## Liver lipids in fasted mice with tamoxifen-induced LIF expression compared with transgenic controls

TgLC mice express the cytokine leukemia inhibitory factor (LIF) from a transgene after tamoxifen injection. TgL littermate-type controls received tamoxifen without LIF induction. Livers were taken from fasted mice of both lines and their lipids profiled by LC-MS. LIF is an IL-6 family cytokine associated with cancer cachexia and is proposed to suppress hepatic de novo lipogenesis.

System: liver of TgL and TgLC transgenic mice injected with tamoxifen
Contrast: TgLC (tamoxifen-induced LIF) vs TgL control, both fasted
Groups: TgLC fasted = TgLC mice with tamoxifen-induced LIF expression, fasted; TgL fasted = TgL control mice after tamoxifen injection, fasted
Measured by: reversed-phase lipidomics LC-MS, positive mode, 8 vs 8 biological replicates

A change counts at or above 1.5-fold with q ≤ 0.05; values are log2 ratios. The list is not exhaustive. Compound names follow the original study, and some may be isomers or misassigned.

Of 201 compounds compared, 18 were higher and 14 lower in “TgLC fasted” than in “TgL fasted”.

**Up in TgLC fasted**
metabolite	log2 fold change
CE 22:4	+3.8
CE 22:5	+3.2
CE 20:5	+2.8
CE 22:6	+1.4
CE 18:3	+1.2
SM 16:0;O2	+1.2
TG 62:10	+1.2
TG 62:9	+1.2
PE 34:2	+1.1
CE 16:0	+1.0
PE 34:3	+0.9
PC 36:2	+0.9
CE 20:4	+0.8
PC 36:5	+0.7
CE 18:2	+0.7
Cer 18:1;O2/16:0	+0.6
PC 36:1	+0.6
TG 58:6	+0.6

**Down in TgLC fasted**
compound	log2 fold change
LPC 20:3	-1.5
LPE 22:6	-1.3
PE 32:0	-1.1
TG 52:6	-1.1
TG 52:5	-1.1
PE 34:0	-1.0
PE 38:3	-0.9
TG 50:4	-0.9
TG 50:5	-0.9
LPE 18:1	-0.8
TG 50:3	-0.8
PE 40:7	-0.8
TG 52:3	-0.7
TG 54:7	-0.7

Cholesteryl esters with long polyunsaturated chains (CE 22:4, CE 22:5, CE 20:5) show the largest increases, alongside very long triglycerides (TG 62:9, TG 62:10) and SM 16:0. Triglycerides of 50–52 carbons, which tend to carry palmitate-derived chains, are among the decreases, together with several PE and lysophospholipid species.